CG3702, CG3702, isoform A, Drosophila melanogaster

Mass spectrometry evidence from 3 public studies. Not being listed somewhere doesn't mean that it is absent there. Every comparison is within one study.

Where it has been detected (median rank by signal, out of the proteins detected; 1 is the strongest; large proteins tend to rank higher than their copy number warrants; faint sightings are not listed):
* S2R+ cells: #1700 of 4200 (1 study)

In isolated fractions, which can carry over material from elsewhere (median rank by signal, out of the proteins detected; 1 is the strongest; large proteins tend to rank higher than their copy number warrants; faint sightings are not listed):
* S2 cells, lipid droplets: #310 of 4100 (1 study)

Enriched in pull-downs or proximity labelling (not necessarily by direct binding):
* Golgi Mgat2-TurboID vs cytosolic V5-TurboID labeling [NeutrAvidin pull-downs of biotinylated proteins from fat body of Drosophila melanogaster larvae 6 h after wing imaginal disc ablation]: 2.6x (n=3)
* ER BirA*G3-ER vs cytosolic V5-TurboID labeling [NeutrAvidin pull-downs of biotinylated proteins from fat body of Drosophila melanogaster larvae 6 h after wing imaginal disc ablation]: 2.9x (n=3)
* Golgi Mgat2-TurboID vs lacZ without TurboID [NeutrAvidin pull-downs of biotinylated proteins from fat body of Drosophila melanogaster larvae 6 h after wing imaginal disc ablation]: 25x (n=3)
* cytosolic V5-TurboID vs lacZ without TurboID [NeutrAvidin pull-downs of biotinylated proteins from fat body of Drosophila melanogaster larvae 6 h after wing imaginal disc ablation]: 9.3x (n=3); this study has 6 more such comparisons